== TSFM (EF_TS domain-containing protein) in Gallus gallus [A0A3Q3AXB0] ==

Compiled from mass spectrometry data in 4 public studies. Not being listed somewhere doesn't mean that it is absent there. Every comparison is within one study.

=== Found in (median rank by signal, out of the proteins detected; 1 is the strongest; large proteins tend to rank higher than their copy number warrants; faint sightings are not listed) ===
* midbrain: no. 460 of 5800 (1 study)
* chondrogenic micromass culture: no. 950 of 5900 (1 study)
* bursa of Fabricius (Gallus gallus with Reticuloendotheliosis virus): no. 2500 of 5600 (1 study)

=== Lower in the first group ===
* chondrogenic micromass cultures from chicken embryonic limb bud chondroprogenitor cells | day 15 vs day 1 of chondrogenic culture | 2.3-fold (n=3)
* chondrogenic micromass cultures from chicken embryonic limb bud chondroprogenitor cells | day 6 vs day 1 of chondrogenic culture | 1.9-fold (n=3)

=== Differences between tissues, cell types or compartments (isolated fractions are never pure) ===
* Gallus gallus embryo cells | migrasomes (trypsin) vs cell body | 1.7-fold higher (n=2)